## DG 18:2_24:6

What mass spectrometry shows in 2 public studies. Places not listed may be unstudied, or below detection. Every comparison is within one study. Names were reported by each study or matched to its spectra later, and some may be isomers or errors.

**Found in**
blood plasma (Mus musculus); 1 study
liver (Mus musculus); 1 study
liver tumor (Mus musculus); 1 study